Drosophila melanogaster sktl – Phosphatidylinositol 4-phosphate 5-kinase type-1 sktl [Q9W2R3]

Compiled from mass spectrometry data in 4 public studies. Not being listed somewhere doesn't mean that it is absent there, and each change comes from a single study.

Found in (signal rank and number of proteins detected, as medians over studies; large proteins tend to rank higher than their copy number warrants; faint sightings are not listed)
- larva; rank 2500 of 5000 (1 study)
- prepupa; rank 3400 of 6900 (1 study)

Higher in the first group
- indirect flight muscles of adult Drosophila melanogaster; salm knockdown vs wild type: 2.3x (n=2)
- Drosophila S2R+ cells; Fl(2)d knockdown vs lacZ control knockdown: 1.6x (n=4)

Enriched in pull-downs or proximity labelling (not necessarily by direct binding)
- nuclear extracts of Drosophila S2 cells; hangover-GFP anti-GFP IP vs untagged control anti-GFP IP: quantified only in hangover-GFP IP (n=3)